== Proteome of human BTS11 trophoblast stem cells (1 to 505 of 6063) ==

Human trophoblast stem cells derived from a blastocyst (line BTS11) were grown on collagen IV in a medium with EGF, a WNT activator (CHIR99021), TGF-beta inhibitors, valproic acid and a ROCK inhibitor, which keeps them in a proliferative, cytotrophoblast-like state. These are the control cells of a study on BAP1, a deubiquitinase that with ASXL cofactors forms the PR-DUB complex and removes monoubiquitin from histone H2A.

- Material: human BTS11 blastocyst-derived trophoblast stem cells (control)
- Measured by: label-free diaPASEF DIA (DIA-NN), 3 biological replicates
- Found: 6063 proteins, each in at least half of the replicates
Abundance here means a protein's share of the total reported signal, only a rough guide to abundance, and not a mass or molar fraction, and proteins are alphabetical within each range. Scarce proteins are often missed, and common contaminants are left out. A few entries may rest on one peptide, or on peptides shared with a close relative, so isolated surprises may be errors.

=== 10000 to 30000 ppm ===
Symbol,Protein name
H2AC4/H2AZ1/H2AC11/…,Histone H2A type 1-B/E
H4C1,Histone H4
POTEF/ACTB/ACTA2/…,POTE ankyrin domain family member F

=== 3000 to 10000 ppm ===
Symbol,Protein
ACTB/ACTA2/ACTG1/…,"Actin, cytoplasmic 1"
ANXA2P2/ANXA2,Putative annexin A2-like protein
EEF1A1/EEF1A2/EEF1A1P5,Elongation factor 1-alpha 1
EEF2/EFTUD2,Elongation factor 2
ENO1,Alpha-enolase
GAPDH,Glyceraldehyde-3-phosphate dehydrogenase
H1-4/H1-3/H1-2,Histone H1.4
H3C1/H3-3A/H3-4/…,Histone H3.1
HSP90AB1/HSP90AB3P,Heat shock protein HSP 90-beta
HSPA1A/HSPA1B/HSPA8/…,Heat shock 70 kDa protein 1A
HSPA8/HSPA2,Heat shock cognate 71 kDa protein
KRT18/KRT19,"Keratin, type I cytoskeletal 18"
KRT19,"Keratin, type I cytoskeletal 19"
KRT8,"Keratin, type II cytoskeletal 8"
LDHB,L-lactate dehydrogenase B chain
PFN1,Profilin-1
PKM,Pyruvate kinase PKM
PPIA/PPIAL4E/PPIAL4H/…,Peptidyl-prolyl cis-trans isomerase A
PRDX1,Peroxiredoxin-1
RAN,GTP-binding nuclear protein Ran
RPS18,Small ribosomal subunit protein uS13
RPS8,Small ribosomal subunit protein eS8
RPS9,Small ribosomal subunit protein uS4
TKT,Transketolase
TUBA3C/TUBA3D/TUBA1B/…,Tubulin alpha-3C chain
TUBB8B/TUBB4A/TUBB/…,Tubulin beta 8B
UBB/UBC/RPS27A/…,Polyubiquitin-B
YWHAQ/YWHAB/SFN/…,14-3-3 protein theta

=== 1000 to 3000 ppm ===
Symbol,Description
ACTN4/ACTN1/ACTN2/…,Alpha-actinin-4
AHCY,Adenosylhomocysteinase
AHNAK,Neuroblast differentiation-associated protein AHNAK
AKR1B1,Aldo-keto reductase family 1 member B1
AKR1B15/AKR1B1,Aldo-keto reductase family 1 member B15
ALDH1A1/ALDH2,Aldehyde dehydrogenase 1A1
ALDOA,Fructose-bisphosphate aldolase A
ANXA1,Annexin A1
ANXA2,Annexin A2
ANXA3,Annexin A3
ANXA5,Annexin A5
ARF3/ARF1,ADP-ribosylation factor 3
ARF4/ARF3/ARF1/…,ADP-ribosylation factor 4
ATP5F1A,"ATP synthase F(1) complex subunit alpha, mitochondrial"
ATP5F1B,"ATP synthase F(1) complex subunit beta, mitochondrial"
BSG,Basigin
CALR,Calreticulin
CCT4,T-complex protein 1 subunit delta
CCT8,T-complex protein 1 subunit theta
CDC37,Hsp90 co-chaperone Cdc37
CFL1/CFL2,Cofilin-1
COTL1,Coactosin-like protein
EEF1D,Elongation factor 1-delta
EEF1G,Elongation factor 1-gamma
EIF4A1/EIF4A2,Eukaryotic initiation factor 4A-I
EIF5A/EIF5A2,Eukaryotic translation initiation factor 5A-1
EZR,Ezrin
FABP5,Fatty acid-binding protein 5
FLNA,Filamin-A
FLNB,Filamin-B
G6PD,Glucose-6-phosphate 1-dehydrogenase
GDI1/GDI2,Rab GDP dissociation inhibitor alpha
GPI,Glucose-6-phosphate isomerase
GSTP1,Glutathione S-transferase P
H1-5,Histone H1.5
H2BC12/H2BC12L/H2BC5/…,Histone H2B type 1-K
HNRNPA1/HNRNPA1L2/HNRNPA1L3,Heterogeneous nuclear ribonucleoprotein A1
HNRNPA2B1,Heterogeneous nuclear ribonucleoproteins A2/B1
HNRNPK,Heterogeneous nuclear ribonucleoprotein K
HNRNPU,Heterogeneous nuclear ribonucleoprotein U
HSP90AA1/HSP90AB1/HSP90AB3P/…,Heat shock protein HSP 90-alpha
HSP90B1/HSP90B2P,Endoplasmin
HSPA2,Heat shock-related 70 kDa protein 2
HSPA5,Endoplasmic reticulum chaperone BiP
HSPA9,"Stress-70 protein, mitochondrial"
HSPD1,"60 kDa heat shock protein, mitochondrial"
HSPE1,"10 kDa heat shock protein, mitochondrial"
IDH1/IDH2,Isocitrate dehydrogenase [NADP] cytoplasmic
IMPDH2,Inosine-5'-monophosphate dehydrogenase 2
KRT7,"Keratin, type II cytoskeletal 7"
LCP1/PLS3/PLS1,Plastin-2
LDHA,L-lactate dehydrogenase A chain
LGALS1,Galectin-1
MDH1,"Malate dehydrogenase, cytoplasmic"
MDH2,"Malate dehydrogenase, mitochondrial"
MIF,Macrophage migration inhibitory factor
MYH9,Myosin-9
MYL12B/MYL12A/MYL9,Myosin regulatory light chain 12B
MYL6,Myosin light polypeptide 6
MYL6B/MYL6,Myosin light chain 6B
NCL,Nucleolin
NME1/NME2/NME2P1,Nucleoside diphosphate kinase A
NME2/NME2P1,Nucleoside diphosphate kinase B
NPM1,Nucleophosmin
P4HB,Protein disulfide-isomerase
PCBP1,Poly(rC)-binding protein 1
PCBP3/PCBP2,Poly(rC)-binding protein 3
PDIA3,Protein disulfide-isomerase A3
PEBP1,Phosphatidylethanolamine-binding protein 1
PGK1,Phosphoglycerate kinase 1
PHB2,Prohibitin-2
PPIB,Peptidyl-prolyl cis-trans isomerase B
PRDX2/PRDX1,Peroxiredoxin-2
PRDX6,Peroxiredoxin-6
RAB11A/RAB11B,Ras-related protein Rab-11A
RAB13/RAB15/RAB8A/…,Ras-related protein Rab-13
RAB15,Ras-related protein Rab-15
RAB7A,Ras-related protein Rab-7a
RACK1,Small ribosomal subunit protein RACK1
RHOC/RHOA,Rho-related GTP-binding protein RhoC
RPL10,Large ribosomal subunit protein uL16
RPL10A,Large ribosomal subunit protein uL1
RPL12,Large ribosomal subunit protein uL11
RPL13,Large ribosomal subunit protein eL13
RPL13A/RPL13AP3,Large ribosomal subunit protein uL13
RPL14,Large ribosomal subunit protein eL14
RPL15,Large ribosomal subunit protein eL15
RPL18,Large ribosomal subunit protein eL18
RPL19,Large ribosomal subunit protein eL19
RPL22,Large ribosomal subunit protein eL22
RPL23A,Large ribosomal subunit protein uL23
RPL26/RPL26L1,Large ribosomal subunit protein uL24
RPL27,Large ribosomal subunit protein eL27
RPL27A,Large ribosomal subunit protein uL15
RPL3,Large ribosomal subunit protein uL3
RPL31,Large ribosomal subunit protein eL31
RPL34,Large ribosomal subunit protein eL34
RPL35A,Large ribosomal subunit protein eL33
RPL4,Large ribosomal subunit protein uL4
RPL6,Large ribosomal subunit protein eL6
RPL7,Large ribosomal subunit protein uL30
RPL7A,Large ribosomal subunit protein eL8
RPL8,Large ribosomal subunit protein uL2
RPLP0/RPLP0P6,Large ribosomal subunit protein uL10
RPS11,Small ribosomal subunit protein uS17
RPS12,Small ribosomal subunit protein eS12
RPS13,Small ribosomal subunit protein uS15
RPS14,Small ribosomal subunit protein uS11
RPS15A,Small ribosomal subunit protein uS8
RPS16,Small ribosomal subunit protein uS9
RPS2,Small ribosomal subunit protein uS5
RPS20,Small ribosomal subunit protein uS10
RPS21,Small ribosomal subunit protein eS21
RPS25,Small ribosomal subunit protein eS25
RPS26/RPS26P11,Small ribosomal subunit protein eS26
RPS27/RPS27L,Small ribosomal subunit protein eS27
RPS28,Small ribosomal subunit protein eS28
RPS3,Small ribosomal subunit protein uS3
RPS3A,Small ribosomal subunit protein eS1
RPS4X/RPS4Y1/RPS4Y2,"Small ribosomal subunit protein eS4, X isoform"
RPS6,Small ribosomal subunit protein eS6
RPS7,Small ribosomal subunit protein eS7
RPSA/RPSA2,Small ribosomal subunit protein uS2
S100A11,Protein S100-A11
S100A6,Protein S100-A6
SFN,14-3-3 protein sigma
SFPQ/NONO,"Splicing factor, proline- and glutamine-rich"
SLC25A5/SLC25A6,ADP/ATP translocase 2
SLC2A3/SLC2A14,"Solute carrier family 2, facilitated glucose transporter member 3"
SLC3A2,Amino acid transporter heavy chain SLC3A2
SND1,Staphylococcal nuclease domain-containing protein 1
SRSF3,Serine/arginine-rich splicing factor 3
SRSF4/SRSF5/SRSF6,Serine/arginine-rich splicing factor 4
STIP1,Stress-induced-phosphoprotein 1
TAGLN2,Transgelin-2
TALDO1,Transaldolase
TPI1,Triosephosphate isomerase
TPM3/TPM2/TPM1/…,Tropomyosin alpha-3 chain
TPM4,Tropomyosin alpha-4 chain
TRAP1,"Heat shock protein 75 kDa, mitochondrial"
TUBA1B/TUBA1A/TUBA1C,Tubulin alpha-1B chain
TUBAL3/TUBA3C/TUBA3D/…,Tubulin alpha chain-like 3
TUBB/TUBB4B/TUBB2A/…,Tubulin beta chain
TUBB2B,Tubulin beta-2B chain
TUBB4A/TUBB4B,Tubulin beta-4A chain
TUFM,"Elongation factor Tu, mitochondrial"
UCHL1,Ubiquitin carboxyl-terminal hydrolase isozyme L1
VCP,Transitional endoplasmic reticulum ATPase
YWHAZ,14-3-3 protein zeta/delta

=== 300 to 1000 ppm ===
Gene name,Protein name
AARS1,"Alanine--tRNA ligase, cytoplasmic"
ACLY,ATP-citrate synthase
ACP1,Low molecular weight phosphotyrosine protein phosphatase
ACTA2/ACTG2/ACTC1/…,"Actin, aortic smooth muscle"
ACTN1,Alpha-actinin-1
ACTR2,Actin-related protein 2
ADK,Adenosine kinase
AKR1A1,Aldo-keto reductase family 1 member A1
ANP32A,Acidic leucine-rich nuclear phosphoprotein 32 family member A
ANP32B,Acidic leucine-rich nuclear phosphoprotein 32 family member B
ANXA6,Annexin A6
AP2M1,AP-2 complex subunit mu
AP2S1,AP-2 complex subunit sigma
APMAP,Adipocyte plasma membrane-associated protein
APRT,Adenine phosphoribosyltransferase
ARHGDIA,Rho GDP-dissociation inhibitor 1
ARHGDIB,Rho GDP-dissociation inhibitor 2
ARPC3,Actin-related protein 2/3 complex subunit 3
ASMTL,Probable bifunctional dTTP/UTP pyrophosphatase/methyltransferase protein
ATIC,Bifunctional purine biosynthesis protein ATIC
ATP1A1/ATP1A3/ATP1A2/…,Sodium/potassium-transporting ATPase subunit alpha-1
ATP5F1C,"ATP synthase F(1) complex subunit gamma, mitochondrial"
ATP5F1E/ATP5F1EP2,"ATP synthase F(1) complex subunit epsilon, mitochondrial"
ATP5ME,"ATP synthase F(0) complex subunit e, mitochondrial"
ATP5PB,"ATP synthase peripheral stalk subunit b, mitochondrial"
ATP5PD,"ATP synthase peripheral stalk subunit d, mitochondrial"
ATP5PO,"ATP synthase peripheral stalk subunit OSCP, mitochondrial"
BAX,Apoptosis regulator BAX
BCAP31,B-cell receptor-associated protein 31
BCAT1,"Branched-chain-amino-acid aminotransferase, cytosolic"
BOLA2,BolA-like protein 2
CALU,Calumenin
CANX,Calnexin
CAP1,Adenylyl cyclase-associated protein 1
CAP2/CAP1,Adenylyl cyclase-associated protein 2
CAPZA2/CAPZA1,F-actin-capping protein subunit alpha-2
CAPZB,F-actin-capping protein subunit beta
CBR1,Carbonyl reductase [NADPH] 1
CCT2,T-complex protein 1 subunit beta
CCT3,T-complex protein 1 subunit gamma
CCT5,T-complex protein 1 subunit epsilon
CCT6A/CCT6B,T-complex protein 1 subunit zeta
CCT7,T-complex protein 1 subunit eta
CDC42,Cell division control protein 42 homolog
CDK14/CDK1/CDK4/…,Cyclin-dependent kinase 14
CGA,Glycoprotein hormones alpha chain
CKB,Creatine kinase B-type
CLDN6,Claudin-6
CLIC1,Chloride intracellular channel protein 1
CLIC4,Chloride intracellular channel protein 4
CLTC,Clathrin heavy chain 1
CLTCL1/CLTC,Clathrin heavy chain 2
CNDP2,Cytosolic non-specific dipeptidase
COX4I1,"Cytochrome c oxidase subunit 4 isoform 1, mitochondrial"
COX5B,"Cytochrome c oxidase subunit 5B, mitochondrial"
COX7A2,"Cytochrome c oxidase subunit 7A2, mitochondrial"
CS,"Citrate synthase, mitochondrial"
CSE1L,Exportin-2
CTNNA1,Catenin alpha-1
CTSB,Cathepsin B
CTSD,Cathepsin D
CTTN,Src substrate cortactin
CYCS,Cytochrome c
DAD1,Dolichyl-diphosphooligosaccharide--protein glycosyltransferase subunit DAD1
DDOST,Dolichyl-diphosphooligosaccharide--protein glycosyltransferase 48 kDa subunit
DDX21,Nucleolar RNA helicase 2
DDX39A/DDX39B,ATP-dependent RNA helicase DDX39A
DDX3X/DDX3Y/DDX4,ATP-dependent RNA helicase DDX3X
DDX5/DDX17,Probable ATP-dependent RNA helicase DDX5
DHX15,ATP-dependent RNA helicase DHX15
DHX9,ATP-dependent RNA helicase A
DNAJA2,DnaJ homolog subfamily A member 2
DSTN,Destrin
EBP,"3-beta-hydroxysteroid-Delta(8),Delta(7)-isomerase"
EEF1B2,Elongation factor 1-beta
EIF2S1,Eukaryotic translation initiation factor 2 subunit 1
EIF2S3/EIF2S3B,Eukaryotic translation initiation factor 2 subunit 3
EIF3A,Eukaryotic translation initiation factor 3 subunit A
EIF3B,Eukaryotic translation initiation factor 3 subunit B
EIF3E,Eukaryotic translation initiation factor 3 subunit E
EIF4A3/EIF4A1/EIF4A2,Eukaryotic initiation factor 4A-III
EIF4B,Eukaryotic translation initiation factor 4B
EIF4G1,Eukaryotic translation initiation factor 4 gamma 1
EIF4H,Eukaryotic translation initiation factor 4H
EIF6,Eukaryotic translation initiation factor 6
EPPK1/PLEC,Epiplakin
ERP29,Endoplasmic reticulum resident protein 29
ESD,S-formylglutathione hydrolase
F11R,Junctional adhesion molecule A
FABP7,"Fatty acid-binding protein, brain"
FASN,Fatty acid synthase
FAU,Ubiquitin-like FUBI-ribosomal protein eS30 fusion protein
FBL,rRNA 2'-O-methyltransferase fibrillarin
FDPS,Farnesyl pyrophosphate synthase
FEN1,Flap endonuclease 1
FH,"Fumarate hydratase, mitochondrial"
FKBP1A,Peptidyl-prolyl cis-trans isomerase FKBP1A
FKBP3,Peptidyl-prolyl cis-trans isomerase FKBP3
FKBP4,Peptidyl-prolyl cis-trans isomerase FKBP4
FLNC,Filamin-C
FOLR1,Folate receptor alpha
FSCN1,Fascin
FUS/TAF15,RNA-binding protein FUS
GANAB,Neutral alpha-glucosidase AB
GART,Trifunctional purine biosynthetic protein adenosine-3
GDI2,Rab GDP dissociation inhibitor beta
GLO1,Lactoylglutathione lyase
GNAT3/GNAI2/GNAI3/…,Guanine nucleotide-binding protein G(t) subunit alpha-3
GNB3/GNB1/GNB2/…,Guanine nucleotide-binding protein G(I)/G(S)/G(T) subunit beta-3
GOT1,"Aspartate aminotransferase, cytoplasmic"
GOT2,"Aspartate aminotransferase, mitochondrial"
GSN,Gelsolin
GSR,"Glutathione reductase, mitochondrial"
GSTO1,Glutathione S-transferase omega-1
H2AZ1/H2AZ2,Histone H2A.Z
H2BC11/H2BC17/H2BC3/…,Histone H2B type 1-J
HADHA,"Trifunctional enzyme subunit alpha, mitochondrial"
HEXB,Beta-hexosaminidase subunit beta
HINT1,Adenosine 5'-monophosphoramidase HINT1
HMGA1,High mobility group protein HMG-I/HMG-Y
HMGB1/HMGB1P1,High mobility group protein B1
HMGCS1,"Hydroxymethylglutaryl-CoA synthase, cytoplasmic"
HNRNPA3,Heterogeneous nuclear ribonucleoprotein A3
HNRNPC,Heterogeneous nuclear ribonucleoproteins C1/C2
HNRNPD,Heterogeneous nuclear ribonucleoprotein D0
HNRNPDL/HNRNPD,Heterogeneous nuclear ribonucleoprotein D-like
HNRNPF,Heterogeneous nuclear ribonucleoprotein F
HNRNPH1,Heterogeneous nuclear ribonucleoprotein H
HNRNPH3/HNRNPH1/HNRNPH2,Heterogeneous nuclear ribonucleoprotein H3
HNRNPM,Heterogeneous nuclear ribonucleoprotein M
HNRNPR/SYNCRIP,Heterogeneous nuclear ribonucleoprotein R
HSPA1L/HSPA2,Heat shock 70 kDa protein 1-like
HSPA4,Heat shock 70 kDa protein 4
HSPB1,Heat shock protein beta-1
HSPH1,Heat shock protein 105 kDa
ILF3,Interleukin enhancer-binding factor 3
IPO7,Importin-7
IQGAP1/IQGAP2/IQGAP3,Ras GTPase-activating-like protein IQGAP1
JUP,Junction plakoglobin
KARS1,Lysine--tRNA ligase
KHDRBS1,"KH domain-containing, RNA-binding, signal transduction-associated protein 1"
KHSRP,Far upstream element-binding protein 2
KPNA2,Importin subunit alpha-1
KPNB1,Importin subunit beta-1
LAMA1,Laminin subunit alpha-1
LAMB1,Laminin subunit beta-1
LAMP1,Lysosome-associated membrane glycoprotein 1
LGALS3,Galectin-3
LMNA,Prelamin-A/C
LRP2,Low-density lipoprotein receptor-related protein 2
LRPPRC,"Leucine-rich PPR motif-containing protein, mitochondrial"
LRRC59,Leucine-rich repeat-containing protein 59
MSN,Moesin
MT-CO2,Cytochrome c oxidase subunit 2
MTHFD1,"C-1-tetrahydrofolate synthase, cytoplasmic"
MYH10/MYH11,Myosin-10
NASP,Nuclear autoantigenic sperm protein
NLRP2,"NACHT, LRR and PYD domains-containing protein 2"
NLRP7/NLRP2,"NACHT, LRR and PYD domains-containing protein 7"
NONO,Non-POU domain-containing octamer-binding protein
NPEPPS,Puromycin-sensitive aminopeptidase
NQO1,NAD(P)H dehydrogenase [quinone] 1
NUDC,Nuclear migration protein nudC
NUDCD1,NudC domain-containing protein 1
NUP93,Nuclear pore complex protein Nup93
OAT,"Ornithine aminotransferase, mitochondrial"
OTUB1,Ubiquitin thioesterase OTUB1
PA2G4,Proliferation-associated protein 2G4
PABPC1/PABPC3,Polyadenylate-binding protein 1
PAICS,Bifunctional phosphoribosylaminoimidazole carboxylase/phosphoribosylaminoimidazole succinocarboxamide synthetase
PARK7,Parkinson disease protein 7
PCBP2,Poly(rC)-binding protein 2
PCMT1,Protein-L-isoaspartate(D-aspartate) O-methyltransferase
PCNA,Proliferating cell nuclear antigen
PDGFRB/KIT/PDGFRA/…,Platelet-derived growth factor receptor beta
PDIA4,Protein disulfide-isomerase A4
PDIA6,Protein disulfide-isomerase A6
PDLIM1,PDZ and LIM domain protein 1
PEG10,Retrotransposon-derived protein PEG10
PFKM/PFKL/PFKP,"ATP-dependent 6-phosphofructokinase, muscle type"
PFKP,"ATP-dependent 6-phosphofructokinase, platelet type"
PGAM2/PGAM1,Phosphoglycerate mutase 2
PGD,"6-phosphogluconate dehydrogenase, decarboxylating"
PHB1,Prohibitin 1
PHGDH,D-3-phosphoglycerate dehydrogenase
PLD3,5'-3' exonuclease PLD3
PODXL,Podocalyxin
POLD1,DNA polymerase delta catalytic subunit
POTEB3/POTEF/POTEE/…,POTE ankyrin domain family member B3
PPA1,Inorganic pyrophosphatase
PPP1CB,Serine/threonine-protein phosphatase PP1-beta catalytic subunit
PPP1CC/PPP1CA/PPP1CB,Serine/threonine-protein phosphatase PP1-gamma catalytic subunit
PPP2R1A,Serine/threonine-protein phosphatase 2A 65 kDa regulatory subunit A alpha isoform
PRDX3,"Thioredoxin-dependent peroxide reductase, mitochondrial"
PRDX5,"Peroxiredoxin-5, mitochondrial"
PRKCSH,Glucosidase 2 subunit beta
PRKDC,DNA-dependent protein kinase catalytic subunit
PSAP,Prosaposin
PSMA1,Proteasome subunit alpha type-1
PSMA4,Proteasome subunit alpha type-4
PSMA5,Proteasome subunit alpha type-5
PSMA6,Proteasome subunit alpha type-6
PSMA7,Proteasome subunit alpha type-7
PSMB1,Proteasome subunit beta type-1
PSMB6,Proteasome subunit beta type-6
PSMB7,Proteasome subunit beta type-7
PSMC1,26S proteasome regulatory subunit 4
PSMC2,26S proteasome regulatory subunit 7
PSMD1,26S proteasome non-ATPase regulatory subunit 1
PTBP1,Polypyrimidine tract-binding protein 1
PTBP3/PTBP1,Polypyrimidine tract-binding protein 3
PTGES,Prostaglandin E synthase
PTGES3,Prostaglandin E synthase 3
PTMA,Prothymosin alpha
PTMS,Parathymosin
RAB1A/RAB1B/RAB1C,Ras-related protein Rab-1A
RAB25/RAB11A/RAB11B,Ras-related protein Rab-25
RAB5A/RAB5C/RAB5B,Ras-related protein Rab-5A
RAB6A/RAB6B,Ras-related protein Rab-6A
RAC2/RAC3/RAC1,Ras-related C3 botulinum toxin substrate 2
RAD23B,UV excision repair protein RAD23 homolog B
RANBP1,Ran-specific GTPase-activating protein
RAP1B/RAP1A,Ras-related protein Rap-1b
RARS1,"Arginine--tRNA ligase, cytoplasmic"
RBBP4/RBBP7,Histone-binding protein RBBP4
RCN1,Reticulocalbin-1
RHOA,Transforming protein RhoA
RPL11,Large ribosomal subunit protein uL5
RPL17,Large ribosomal subunit protein uL22
RPL18A,Large ribosomal subunit protein eL20
RPL21,Large ribosomal subunit protein eL21
RPL23,Large ribosomal subunit protein uL14
RPL24,Large ribosomal subunit protein eL24
RPL28,Large ribosomal subunit protein eL28
RPL29,Large ribosomal subunit protein eL29
RPL30,Large ribosomal subunit protein eL30
RPL32,Large ribosomal subunit protein eL32
RPL35,Large ribosomal subunit protein uL29
RPL36,Large ribosomal subunit protein eL36
RPL36A/RPL36AL,Large ribosomal subunit protein eL42
RPL5,Large ribosomal subunit protein uL18
RPL9,Large ribosomal subunit protein uL6
RPLP2,Large ribosomal subunit protein P2
RPN1,Dolichyl-diphosphooligosaccharide--protein glycosyltransferase subunit 1
RPN2,Dolichyl-diphosphooligosaccharide--protein glycosyltransferase subunit 2
RPS10/RPS10P5,Small ribosomal subunit protein eS10
RPS15,Small ribosomal subunit protein uS19
RPS17,Small ribosomal subunit protein eS17
RPS19,Small ribosomal subunit protein eS19
RPS23,Small ribosomal subunit protein uS12
RPS29,Small ribosomal subunit protein uS14
RPS5,Small ribosomal subunit protein uS7
RUVBL1,RuvB-like 1
RUVBL2,RuvB-like 2
S100A4,Protein S100-A4
SAR1A/SAR1B,Small COPII coat GTPase SAR1A
SCD,Stearoyl-CoA desaturase
SEC61A1/SEC61A2,Protein transport protein Sec61 subunit alpha isoform 1
SEC61B,Protein transport protein Sec61 subunit beta
SERBP1,SERPINE1 mRNA-binding protein 1
SETSIP/SET,Protein SETSIP
SHMT2,"Serine hydroxymethyltransferase, mitochondrial"
SLC25A3,Solute carrier family 25 member 3
SLC25A4/SLC25A6,ADP/ATP translocase 1
SLC2A1,"Solute carrier family 2, facilitated glucose transporter member 1"
SLC7A5/SLC7A6/SLC7A7,Large neutral amino acids transporter small subunit 1
SLIRP,"SRA stem-loop-interacting RNA-binding protein, mitochondrial"
SNRPB/SNRPN,Small nuclear ribonucleoprotein-associated proteins B and B'
SNRPD2,Small nuclear ribonucleoprotein Sm D2
SNRPD3,Small nuclear ribonucleoprotein Sm D3
SNRPG/SNRPGP15,Small nuclear ribonucleoprotein G
SNX2,Sorting nexin-2
SRP9,Signal recognition particle 9 kDa protein
SRSF1,Serine/arginine-rich splicing factor 1
SRSF2/SRSF8,Serine/arginine-rich splicing factor 2
SRSF7,Serine/arginine-rich splicing factor 7
SSB,Lupus La protein
SSR1,Translocon-associated protein subunit alpha
ST13/ST13P4/ST13P5,Hsc70-interacting protein
STMN1/STMN2,Stathmin
STMN2,Stathmin-2
STRAP,Serine-threonine kinase receptor-associated protein
STT3A/STT3B,Dolichyl-diphosphooligosaccharide--protein glycosyltransferase subunit STT3A
SUB1,Activated RNA polymerase II transcriptional coactivator p15
SUMO3/SUMO2/SUMO4,Small ubiquitin-related modifier 3
SURF4,Surfeit locus protein 4
TAGLN,Transgelin
TBCA,Tubulin-specific chaperone A
TCP1,T-complex protein 1 subunit alpha
TGM2,Protein-glutamine gamma-glutamyltransferase 2
TIGAR,"Fructose-2,6-bisphosphatase TIGAR"
TMA7/TMA7B,Translation machinery-associated protein 7
TPD52L2,Tumor protein D54
TPM1,Tropomyosin alpha-1 chain
TPM2/TPM1,Tropomyosin beta chain
TPP1,Tripeptidyl-peptidase 1
TPT1,Translationally-controlled tumor protein
TRIM28,Transcription intermediary factor 1-beta
TUBB2A,Tubulin beta-2A chain
TUBB3/TUBB6,Tubulin beta-3 chain
TUBB6,Tubulin beta-6 chain
TXN,Thioredoxin
U2SURP,U2 snRNP-associated SURP motif-containing protein
UBA1,Ubiquitin-like modifier-activating enzyme 1
UBE2D3/UBE2D2,Ubiquitin-conjugating enzyme E2 D3
UBE2I,SUMO-conjugating enzyme UBC9
UBE2N/UBE2NL,Ubiquitin-conjugating enzyme E2 N
UBE2V1/UBE2V2,Ubiquitin-conjugating enzyme E2 variant 1
UGP2,UTP--glucose-1-phosphate uridylyltransferase
UQCRC1,"Cytochrome b-c1 complex subunit 1, mitochondrial"
UQCRFS1/UQCRFS1P1,"Cytochrome b-c1 complex subunit Rieske, mitochondrial"
VAT1,Synaptic vesicle membrane protein VAT-1 homolog
VCL,Vinculin
VDAC1,Non-selective voltage-gated ion channel VDAC1
VDAC2,Non-selective voltage-gated ion channel VDAC2
VPS35,Vacuolar protein sorting-associated protein 35
WDR1,WD repeat-containing protein 1
XPO1,Exportin-1
XRCC5,X-ray repair cross-complementing protein 5
XRCC6,X-ray repair cross-complementing protein 6
YBX1,Y-box-binding protein 1
YWHAB/YWHAG,14-3-3 protein beta/alpha
YWHAE,14-3-3 protein epsilon
YWHAG,14-3-3 protein gamma
YWHAH,14-3-3 protein eta

Histones, actin, glycolytic enzymes and chaperones lead the list, as expected for dividing cultured cells. The simple-epithelial keratins 8, 18 and 19 rank near the top, reflecting the epithelial nature of trophoblast. The three replicates are cultures of one cell line, so all derive from a single embryo.